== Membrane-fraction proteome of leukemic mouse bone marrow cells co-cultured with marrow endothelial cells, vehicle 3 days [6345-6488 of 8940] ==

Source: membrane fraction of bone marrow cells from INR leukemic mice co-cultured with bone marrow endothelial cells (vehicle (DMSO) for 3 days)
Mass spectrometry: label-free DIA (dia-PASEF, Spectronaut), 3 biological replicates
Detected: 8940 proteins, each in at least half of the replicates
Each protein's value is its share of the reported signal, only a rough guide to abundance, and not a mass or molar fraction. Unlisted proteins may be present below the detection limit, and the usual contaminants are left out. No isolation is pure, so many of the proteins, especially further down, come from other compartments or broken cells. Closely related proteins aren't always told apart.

{"Gene": "Fancd2", "Protein name": "Fanconi anemia group D2 protein homolog", "Share (ppm)": 7.5, "Usual location": "nucleus"}
{"Gene": "Reck", "Protein name": "Reversion-inducing cysteine-rich protein with Kazal motifs", "Share (ppm)": 7.5, "Usual location": "cell membrane"}
{"Gene": "Gtf2h2", "Protein name": "General transcription factor IIH subunit 2", "Share (ppm)": 7.5, "Usual location": "nucleus"}
{"Gene": "Mast3", "Protein name": "Microtubule-associated serine/threonine-protein kinase 3", "Share (ppm)": 7.5, "Usual location": "cytoplasm"}
{"Gene": "Hltf", "Protein name": "Helicase-like transcription factor", "Share (ppm)": 7.5, "Usual location": "cytoplasm and nucleus"}
{"Gene": "Rgs14", "Protein name": "Regulator of G-protein signaling 14", "Share (ppm)": 7.5, "Usual location": "nucleus and pml body"}
{"Gene": "Cfl2", "Protein name": "Cofilin-2", "Share (ppm)": 7.5, "Usual location": "nucleus and cytoplasm"}
{"Gene": "Sulf2", "Protein name": "Extracellular sulfatase Sulf-2", "Share (ppm)": 7.5, "Usual location": "endoplasmic reticulum and Golgi"}
{"Gene": "Ifnar1", "Protein name": "Interferon alpha/beta receptor 1", "Share (ppm)": 7.5, "Usual location": "cell membrane and late endosome"}
{"Gene": "Prelid1", "Protein name": "PRELI domain-containing protein 1, mitochondrial", "Share (ppm)": 7.5, "Usual location": "mitochondrion"}
{"Gene": "Ccdc69", "Protein name": "Coiled-coil domain-containing protein 69", "Share (ppm)": 7.5, "Usual location": "cytoplasm and cytoskeleton"}
{"Gene": "Tp53bp2", "Protein name": "Apoptosis-stimulating of p53 protein 2", "Share (ppm)": 7.5, "Usual location": "cytoplasm and perinuclear region"}
{"Gene": "Scrn3", "Protein name": "Secernin-3", "Share (ppm)": 7.5, "Usual location": ""}
{"Gene": "Haus1", "Protein name": "HAUS augmin-like complex subunit 1", "Share (ppm)": 7.5, "Usual location": "cytoplasm and cytoskeleton"}
{"Gene": "Snupn", "Protein name": "Snurportin-1", "Share (ppm)": 7.5, "Usual location": "nucleus and cytoplasm"}
{"Gene": "Ube3b", "Protein name": "Ubiquitin-protein ligase E3B", "Share (ppm)": 7.5, "Usual location": "postsynaptic density"}
{"Gene": "Ube2l6", "Protein name": "Ubiquitin/ISG15-conjugating enzyme E2 L6", "Share (ppm)": 7.5, "Usual location": ""}
{"Gene": "Usp22", "Protein name": "Ubiquitin carboxyl-terminal hydrolase 22", "Share (ppm)": 7.5, "Usual location": "nucleus and cytoplasm"}
{"Gene": "Dpysl4", "Protein name": "Dihydropyrimidinase-related protein 4", "Share (ppm)": 7.4, "Usual location": "cytoplasm"}
{"Gene": "Wdr41", "Protein name": "WD repeat-containing protein 41", "Share (ppm)": 7.4, "Usual location": "cytoplasm"}
{"Gene": "Atm", "Protein name": "Serine-protein kinase ATM", "Share (ppm)": 7.4, "Usual location": "nucleus and cytoplasmic vesicle"}
{"Gene": "Nsl1", "Protein name": "Kinetochore-associated protein NSL1 homolog", "Share (ppm)": 7.4, "Usual location": "nucleus and chromosome"}
{"Gene": "Nup62", "Protein name": "Nuclear pore glycoprotein p62", "Share (ppm)": 7.4, "Usual location": "nucleus and nuclear pore complex"}
{"Gene": "Kdm2b", "Protein name": "Lysine-specific demethylase 2B", "Share (ppm)": 7.4, "Usual location": "nucleus and nucleolus"}
{"Gene": "Nol10", "Protein name": "Nucleolar protein 10", "Share (ppm)": 7.4, "Usual location": "nucleus and nucleolus"}
{"Gene": "Cstf2", "Protein name": "Cleavage stimulation factor subunit 2", "Share (ppm)": 7.4, "Usual location": "nucleus"}
{"Gene": "Atg4d", "Protein name": "Cysteine protease ATG4D", "Share (ppm)": 7.4, "Usual location": "cytoplasm and mitochondrion"}
{"Gene": "Rnf26", "Protein name": "E3 ubiquitin-protein ligase RNF26", "Share (ppm)": 7.4, "Usual location": "endoplasmic reticulum"}
{"Gene": "Tti1", "Protein name": "TELO2-interacting protein 1 homolog", "Share (ppm)": 7.4, "Usual location": "cytoplasm"}
{"Gene": "Chic2", "Protein name": "Cysteine-rich hydrophobic domain-containing protein 2", "Share (ppm)": 7.4, "Usual location": "membrane and Golgi"}
{"Gene": "Kif13a", "Protein name": "Kinesin-like protein KIF13A", "Share (ppm)": 7.4, "Usual location": "Golgi and cytoplasm"}
{"Gene": "Hira", "Protein name": "Protein HIRA", "Share (ppm)": 7.4, "Usual location": "nucleus and pml body"}
{"Gene": "Slc35f5", "Protein name": "Solute carrier family 35 member F5", "Share (ppm)": 7.4, "Usual location": "membrane"}
{"Gene": "Ercc1", "Protein name": "DNA excision repair protein ERCC-1", "Share (ppm)": 7.4, "Usual location": "nucleus"}
{"Gene": "Nemp2", "Protein name": "Nuclear envelope integral membrane protein 2", "Share (ppm)": 7.4, "Usual location": "nucleus"}
{"Gene": "Akap8", "Protein name": "A-kinase anchor protein 8", "Share (ppm)": 7.4, "Usual location": "nucleus and nucleolus"}
{"Gene": "Cib1", "Protein name": "Calcium and integrin-binding protein 1", "Share (ppm)": 7.4, "Usual location": "membrane and cell membrane"}
{"Gene": "Csnk1e", "Protein name": "Casein kinase I isoform epsilon", "Share (ppm)": 7.4, "Usual location": "cytoplasm and nucleus"}
{"Gene": "Flrt2", "Protein name": "Leucine-rich repeat transmembrane protein FLRT2", "Share (ppm)": 7.4, "Usual location": "cell membrane and endoplasmic reticulum"}
{"Gene": "Rwdd2b", "Protein name": "RWD domain-containing protein 2B", "Share (ppm)": 7.4, "Usual location": ""}
{"Gene": "Ammecr1", "Protein name": "Nuclear protein AMMECR1", "Share (ppm)": 7.4, "Usual location": "nucleus"}
{"Gene": "Ttc39b", "Protein name": "Tetratricopeptide repeat protein 39B", "Share (ppm)": 7.3, "Usual location": ""}
{"Gene": "Arih2", "Protein name": "E3 ubiquitin-protein ligase ARIH2", "Share (ppm)": 7.3, "Usual location": "nucleus and cytoplasm"}
{"Gene": "Mad2l2", "Protein name": "Mitotic spindle assembly checkpoint protein MAD2B", "Share (ppm)": 7.3, "Usual location": "nucleus and cytoplasm"}
{"Gene": "Gtf2h1", "Protein name": "General transcription factor IIH subunit 1", "Share (ppm)": 7.3, "Usual location": "nucleus"}
{"Gene": "Trim27", "Protein name": "Zinc finger protein RFP", "Share (ppm)": 7.3, "Usual location": "nucleus and cytoplasm"}
{"Gene": "Q8BN57", "Protein name": "Protein C3orf33 homolog", "Share (ppm)": 7.3, "Usual location": "membrane"}
{"Gene": "Hba", "Protein name": "Hemoglobin subunit alpha", "Share (ppm)": 7.3, "Usual location": ""}
{"Gene": "Mast2", "Protein name": "Microtubule-associated serine/threonine-protein kinase 2", "Share (ppm)": 7.3, "Usual location": "membrane and cytoplasm"}
{"Gene": "Atxn1l", "Protein name": "Ataxin-1-like", "Share (ppm)": 7.3, "Usual location": "nucleus and cell projection"}
{"Gene": "Cfap418", "Protein name": "Cilia- and flagella-associated protein 418", "Share (ppm)": 7.3, "Usual location": "cytoplasm and photoreceptor inner segment"}
{"Gene": "Cyp26b1", "Protein name": "Cytochrome P450 26B1", "Share (ppm)": 7.3, "Usual location": "endoplasmic reticulum and microsome membrane"}
{"Gene": "Ogfrl1", "Protein name": "Opioid growth factor receptor-like protein 1", "Share (ppm)": 7.3, "Usual location": ""}
{"Gene": "Ddx25", "Protein name": "ATP-dependent RNA helicase DDX25", "Share (ppm)": 7.3, "Usual location": "cytoplasm and nucleus"}
{"Gene": "Gtse1", "Protein name": "G2 and S phase-expressed protein 1", "Share (ppm)": 7.3, "Usual location": "cytoplasm and cytoskeleton"}
{"Gene": "Dvl1", "Protein name": "Segment polarity protein dishevelled homolog DVL-1", "Share (ppm)": 7.3, "Usual location": "cell membrane and cytoplasm"}
{"Gene": "Cbr2", "Protein name": "Carbonyl reductase [NADPH] 2", "Share (ppm)": 7.3, "Usual location": "mitochondrion"}
{"Gene": "QNG1", "Protein name": "Queuosine 5'-phosphate N-glycosylase/hydrolase", "Share (ppm)": 7.3, "Usual location": ""}
{"Gene": "Mocos", "Protein name": "Molybdenum cofactor sulfurase", "Share (ppm)": 7.3, "Usual location": ""}
{"Gene": "Itfg2", "Protein name": "KICSTOR complex protein ITFG2", "Share (ppm)": 7.3, "Usual location": "lysosome"}
{"Gene": "Tpx2", "Protein name": "Targeting protein for Xklp2", "Share (ppm)": 7.2, "Usual location": "nucleus and cytoplasm"}
{"Gene": "B9d2", "Protein name": "B9 domain-containing protein 2", "Share (ppm)": 7.2, "Usual location": "cytoplasm and cytoskeleton"}
{"Gene": "Rmi2", "Protein name": "RecQ-mediated genome instability protein 2", "Share (ppm)": 7.2, "Usual location": "nucleus"}
{"Gene": "Cyb5r4", "Protein name": "Cytochrome b5 reductase 4", "Share (ppm)": 7.2, "Usual location": "endoplasmic reticulum"}
{"Gene": "Rrn3", "Protein name": "RNA polymerase I-specific transcription initiation factor RRN3", "Share (ppm)": 7.2, "Usual location": "nucleus and nucleolus"}
{"Gene": "Q5XFZ0", "Protein name": "UPF0711 protein C18orf21 homolog", "Share (ppm)": 7.2, "Usual location": ""}
{"Gene": "Zmat2", "Protein name": "Zinc finger matrin-type protein 2", "Share (ppm)": 7.2, "Usual location": "nucleus"}
{"Gene": "Rpgr", "Protein name": "X-linked retinitis pigmentosa GTPase regulator", "Share (ppm)": 7.2, "Usual location": "Golgi and cytoplasm"}
{"Gene": "Nprl3", "Protein name": "GATOR1 complex protein NPRL3", "Share (ppm)": 7.2, "Usual location": "lysosome"}
{"Gene": "Khk", "Protein name": "Ketohexokinase", "Share (ppm)": 7.2, "Usual location": ""}
{"Gene": "Med30", "Protein name": "Mediator of RNA polymerase II transcription subunit 30", "Share (ppm)": 7.2, "Usual location": "nucleus"}
{"Gene": "Usp32", "Protein name": "Ubiquitin carboxyl-terminal hydrolase 32", "Share (ppm)": 7.2, "Usual location": "Golgi"}
{"Gene": "Saysd1", "Protein name": "SAYSvFN domain-containing protein 1", "Share (ppm)": 7.2, "Usual location": "endoplasmic reticulum and cytoplasmic vesicle membrane"}
{"Gene": "Hoxa10", "Protein name": "Homeobox protein Hox-A10", "Share (ppm)": 7.2, "Usual location": "nucleus"}
{"Gene": "Tmem50b", "Protein name": "Transmembrane protein 50B", "Share (ppm)": 7.2, "Usual location": "endoplasmic reticulum and Golgi"}
{"Gene": "Pank3", "Protein name": "Pantothenate kinase 3", "Share (ppm)": 7.2, "Usual location": "cytoplasm"}
{"Gene": "Srbd1", "Protein name": "S1 RNA-binding domain-containing protein 1", "Share (ppm)": 7.2, "Usual location": ""}
{"Gene": "Tsc2", "Protein name": "Tuberin", "Share (ppm)": 7.2, "Usual location": "lysosome and cytoplasm"}
{"Gene": "Zhx1", "Protein name": "Zinc fingers and homeoboxes protein 1", "Share (ppm)": 7.2, "Usual location": "nucleus"}
{"Gene": "Pop5", "Protein name": "Ribonuclease P/MRP protein subunit POP5", "Share (ppm)": 7.2, "Usual location": "nucleus and nucleolus"}
{"Gene": "Pts", "Protein name": "6-pyruvoyl tetrahydrobiopterin synthase", "Share (ppm)": 7.2, "Usual location": ""}
{"Gene": "Mpg", "Protein name": "DNA-3-methyladenine glycosylase", "Share (ppm)": 7.2, "Usual location": "cytoplasm and mitochondrion"}
{"Gene": "Ftsj1", "Protein name": "tRNA (cytidine(32)/guanosine(34)-2'-O)-methyltransferase", "Share (ppm)": 7.2, "Usual location": "cytoplasm and nucleus"}
{"Gene": "Sh3bp2", "Protein name": "SH3 domain-binding protein 2", "Share (ppm)": 7.2, "Usual location": ""}
{"Gene": "C1rl", "Protein name": "Complement C1r subcomponent-like protein", "Share (ppm)": 7.2, "Usual location": "secreted"}
{"Gene": "Bud13", "Protein name": "BUD13 homolog", "Share (ppm)": 7.2, "Usual location": "nucleus"}
{"Gene": "Cebpd", "Protein name": "CCAAT/enhancer-binding protein delta", "Share (ppm)": 7.2, "Usual location": "nucleus"}
{"Gene": "Sharpin", "Protein name": "Sharpin", "Share (ppm)": 7.2, "Usual location": "cytoplasm and cytosol"}
{"Gene": "Cnksr3", "Protein name": "Connector enhancer of kinase suppressor of ras 3", "Share (ppm)": 7.2, "Usual location": "cytoplasm and apical cell membrane"}
{"Gene": "Sf3b5", "Protein name": "Splicing factor 3B subunit 5", "Share (ppm)": 7.2, "Usual location": "nucleus"}
{"Gene": "Wdr47", "Protein name": "WD repeat-containing protein 47", "Share (ppm)": 7.2, "Usual location": "cytoplasm and cytoskeleton"}
{"Gene": "Utp25", "Protein name": "U3 small nucleolar RNA-associated protein 25 homolog", "Share (ppm)": 7.1, "Usual location": "nucleus and nucleolus"}
{"Gene": "Sclt1", "Protein name": "Sodium channel and clathrin linker 1", "Share (ppm)": 7.1, "Usual location": "cytoplasm and cytoskeleton"}
{"Gene": "Eef1akmt4", "Protein name": "EEF1A lysine methyltransferase 4", "Share (ppm)": 7.1, "Usual location": ""}
{"Gene": "Slc9a9", "Protein name": "Sodium/hydrogen exchanger 9", "Share (ppm)": 7.1, "Usual location": "late endosome membrane and cell membrane"}
{"Gene": "Snx10", "Protein name": "Sorting nexin-10", "Share (ppm)": 7.1, "Usual location": "cytoplasm and endosome membrane"}
{"Gene": "Fbxl4", "Protein name": "F-box/LRR-repeat protein 4", "Share (ppm)": 7.1, "Usual location": "cytoplasm and nucleus"}
{"Gene": "Actr6", "Protein name": "Actin-related protein 6", "Share (ppm)": 7.1, "Usual location": "cytoplasm and cytoskeleton"}
{"Gene": "Hjurp", "Protein name": "Holliday junction recognition protein", "Share (ppm)": 7.1, "Usual location": "nucleus and nucleolus"}
{"Gene": "Ginm1", "Protein name": "Glycoprotein integral membrane protein 1", "Share (ppm)": 7.1, "Usual location": "membrane"}
{"Gene": "Tinf2", "Protein name": "TERF1-interacting nuclear factor 2", "Share (ppm)": 7.1, "Usual location": "nucleus and chromosome"}
{"Gene": "Aim2", "Protein name": "Interferon-inducible protein AIM2", "Share (ppm)": 7.1, "Usual location": "cytoplasm and inflammasome"}
{"Gene": "Sltm", "Protein name": "SAFB-like transcription modulator", "Share (ppm)": 7.1, "Usual location": "nucleus"}
{"Gene": "Lin9", "Protein name": "Protein lin-9 homolog", "Share (ppm)": 7.1, "Usual location": "nucleus and nucleoplasm"}
{"Gene": "Cables2", "Protein name": "CDK5 and ABL1 enzyme substrate 2", "Share (ppm)": 7.1, "Usual location": ""}
{"Gene": "Adipor2", "Protein name": "Adiponectin receptor protein 2", "Share (ppm)": 7.1, "Usual location": "cell membrane"}
{"Gene": "Banp", "Protein name": "Protein BANP", "Share (ppm)": 7, "Usual location": "nucleus and cytoplasm"}
{"Gene": "Snx16", "Protein name": "Sorting nexin-16", "Share (ppm)": 7, "Usual location": "early endosome membrane and late endosome membrane"}
{"Gene": "Wwp1", "Protein name": "NEDD4-like E3 ubiquitin-protein ligase WWP1", "Share (ppm)": 7, "Usual location": "cytoplasm and cell membrane"}
{"Gene": "Pias2", "Protein name": "E3 SUMO-protein ligase PIAS2", "Share (ppm)": 7, "Usual location": "nucleus and pml body"}
{"Gene": "Acbd6", "Protein name": "Acyl-CoA-binding domain-containing protein 6", "Share (ppm)": 7, "Usual location": "cytoplasm and nucleus"}
{"Gene": "Capn7", "Protein name": "Calpain-7", "Share (ppm)": 7, "Usual location": "nucleus"}
{"Gene": "Mutyh", "Protein name": "Adenine DNA glycosylase", "Share (ppm)": 7, "Usual location": "nucleus and mitochondrion"}
{"Gene": "Tssc4", "Protein name": "U5 small nuclear ribonucleoprotein TSSC4", "Share (ppm)": 7, "Usual location": "nucleus and cytoplasm"}
{"Gene": "Galnt10", "Protein name": "Polypeptide N-acetylgalactosaminyltransferase 10", "Share (ppm)": 7, "Usual location": "Golgi"}
{"Gene": "Ngdn", "Protein name": "Neuroguidin", "Share (ppm)": 7, "Usual location": "nucleus and nucleolus"}
{"Gene": "Rtp3", "Protein name": "Receptor-transporting protein 3", "Share (ppm)": 7, "Usual location": "membrane"}
{"Gene": "N4bp3", "Protein name": "NEDD4-binding protein 3", "Share (ppm)": 7, "Usual location": "cytoplasmic vesicle and cell projection"}
{"Gene": "Cbr3", "Protein name": "Carbonyl reductase [NADPH] 3", "Share (ppm)": 7, "Usual location": "cytoplasm"}
{"Gene": "Farp1", "Protein name": "FERM, ARHGEF and pleckstrin domain-containing protein 1", "Share (ppm)": 7, "Usual location": "cell membrane and synapse"}
{"Gene": "Fbxo45", "Protein name": "F-box/SPRY domain-containing protein 1", "Share (ppm)": 7, "Usual location": "secreted and postsynaptic cell membrane"}
{"Gene": "Trim35", "Protein name": "E3 ubiquitin-protein ligase TRIM35", "Share (ppm)": 7, "Usual location": "cytoplasm and nucleus"}
{"Gene": "Depdc5", "Protein name": "GATOR1 complex protein DEPDC5", "Share (ppm)": 7, "Usual location": "lysosome and cytoplasm"}
{"Gene": "Rhoj", "Protein name": "Rho-related GTP-binding protein RhoJ", "Share (ppm)": 7, "Usual location": "cell membrane"}
{"Gene": "Pdcd7", "Protein name": "Programmed cell death protein 7", "Share (ppm)": 7, "Usual location": "nucleus"}
{"Gene": "Pald1", "Protein name": "Paladin", "Share (ppm)": 7, "Usual location": "cytoplasm and cytosol"}
{"Gene": "Ski", "Protein name": "Ski oncogene", "Share (ppm)": 7, "Usual location": "nucleus"}
{"Gene": "L3mbtl3", "Protein name": "Lethal(3)malignant brain tumor-like protein 3", "Share (ppm)": 6.9, "Usual location": "nucleus"}
{"Gene": "Ankrd28", "Protein name": "Serine/threonine-protein phosphatase 6 regulatory ankyrin repeat subunit A", "Share (ppm)": 6.9, "Usual location": "nucleus and nucleoplasm"}
{"Gene": "Ednra", "Protein name": "Endothelin-1 receptor", "Share (ppm)": 6.9, "Usual location": "cell membrane"}
{"Gene": "Naa40", "Protein name": "N-alpha-acetyltransferase 40", "Share (ppm)": 6.9, "Usual location": "cytoplasm and nucleus"}
{"Gene": "Btg1", "Protein name": "Protein BTG1", "Share (ppm)": 6.9, "Usual location": ""}
{"Gene": "Lrig1", "Protein name": "Leucine-rich repeats and immunoglobulin-like domains protein 1", "Share (ppm)": 6.9, "Usual location": "cell membrane"}
{"Gene": "Taf8", "Protein name": "Transcription initiation factor TFIID subunit 8", "Share (ppm)": 6.9, "Usual location": "nucleus and cytoplasm"}
{"Gene": "Loxl4", "Protein name": "Lysyl oxidase homolog 4", "Share (ppm)": 6.9, "Usual location": "secreted and extracellular space"}
{"Gene": "Mpdz", "Protein name": "Multiple PDZ domain protein", "Share (ppm)": 6.9, "Usual location": "cell membrane and apical cell membrane"}
{"Gene": "Q9DAY5", "Protein name": "UPF0669 protein C6orf120 homolog", "Share (ppm)": 6.9, "Usual location": "secreted"}
{"Gene": "Mlxip", "Protein name": "MLX-interacting protein", "Share (ppm)": 6.9, "Usual location": "cytoplasm and nucleus"}
{"Gene": "Slc17a9", "Protein name": "Voltage-gated purine nucleotide uniporter SLC17A9", "Share (ppm)": 6.9, "Usual location": "cytoplasmic vesicle and secretory vesicle"}
{"Gene": "Tmem119", "Protein name": "Transmembrane protein 119", "Share (ppm)": 6.9, "Usual location": "cell membrane and cytoplasm"}
{"Gene": "Prelid3b", "Protein name": "PRELI domain containing protein 3B", "Share (ppm)": 6.9, "Usual location": ""}
{"Gene": "Tprkb", "Protein name": "EKC/KEOPS complex subunit Tprkb", "Share (ppm)": 6.9, "Usual location": "cytoplasm and cytosol"}
{"Gene": "Cwf19l2", "Protein name": "CWF19-like protein 2", "Share (ppm)": 6.9, "Usual location": ""}
{"Gene": "Castor1", "Protein name": "Cytosolic arginine sensor for mTORC1 subunit 1", "Share (ppm)": 6.9, "Usual location": "cytoplasm and cytosol"}